Title: Organic acids in liver of high-fat/high-sucrose-fed rats given a control GalNAc-siRNA

Male obese-prone CD Sprague Dawley rats were fed a high-fat, high-sucrose diet, then received repeated injections of a GalNAc-conjugated siRNA with a non-targeting sequence. GalNAc conjugates are taken up by hepatocytes through the asialoglycoprotein receptor, so this is the control for liver-directed gene silencing. Livers were frozen within minutes of excision, and lactate, pyruvate and TCA cycle acids were measured.

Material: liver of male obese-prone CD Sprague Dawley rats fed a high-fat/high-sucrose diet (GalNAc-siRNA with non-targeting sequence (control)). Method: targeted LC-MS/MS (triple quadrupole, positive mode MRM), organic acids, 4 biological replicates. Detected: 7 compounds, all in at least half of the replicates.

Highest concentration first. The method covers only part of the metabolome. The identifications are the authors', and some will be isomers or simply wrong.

Lactic acid
Malic acid
Fumaric acid
Citric acid
Pyruvic acid
Isocitric acid
Oxaloacetic acid

Lactate is the largest share, followed by malate and fumarate. Oxaloacetate and isocitrate are present at very low levels, as expected for a labile, rapidly turned-over intermediate and for an isomer that is kept far below citrate at equilibrium.